greB – Transcription elongation factor GreB in Escherichia coli

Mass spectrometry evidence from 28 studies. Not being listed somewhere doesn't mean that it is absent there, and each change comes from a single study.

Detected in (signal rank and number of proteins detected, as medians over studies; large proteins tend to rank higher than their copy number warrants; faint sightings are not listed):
  cultured cells (Escherichia coli with Escherichia virus T7)  no. 1000 of 2700 (1 study)
  cultured cells  no. 1400 of 2300 (20 studies, middle half 1200 to 1600)
  biofilm  no. 1700 of 2500 (1 study)

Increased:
  40S particles vs 50S particles, both in rneΔMTS strain, in 40S particles from sucrose gradients of Escherichia coli K-12 cells vs 50S ribosomal particles from sucrose gradients of Escherichia coli K-12 cells: 3.7-fold (n=4)
  nitroxoline-resistant mutant M1 vs wild type, in Escherichia coli ATCC 25922 grown to early stationary phase in Mueller-Hinton broth: 3-fold (n=4)
  nitroxoline-resistant mutant M10 vs wild type, in Escherichia coli ATCC 25922 grown to early stationary phase in Mueller-Hinton broth: 3.2-fold (n=4)

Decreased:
  editing-deficient IleRS vs wild-type IleRS, both with clpB deletion and valine added, in Escherichia coli K-12 cells: 1.5-fold (n=4)
  editing-deficient IleRS vs wild-type IleRS, both with clpB deletion and norvaline added, in Escherichia coli K-12 cells: 1.8-fold (n=4)
  valine added vs no addition, editing-deficient IleRS with clpB deletion, in Escherichia coli K-12 cells: 1.8-fold (n=4)
  norvaline added vs no addition, editing-deficient IleRS with clpB deletion, in Escherichia coli K-12 cells: 1.9-fold (n=4)
  5x rnpA49 amplification vs rnpA49 parent, both at 40 C, in Escherichia coli K-12 MG1655 cultures: 1.4-fold (n=2)

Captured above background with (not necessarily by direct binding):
  RpoB-SPA pull-down vs untagged K12 mock pull-down, in anti-FLAG pull-downs from Escherichia coli K12 lysate with TEV elution: 1700-fold (n=3, technical repeats)
  RpoC-3xFLAG pull-down vs no-FLAG control pull-down, in anti-FLAG pull-downs from formaldehyde-crosslinked Escherichia coli MG1655 cultures: 55-fold (n=3)
  Resc4 pull-down vs column without bait, in soluble lysate of Escherichia coli on Ni-NTA columns: quantified only in Resc4 bait (n=2)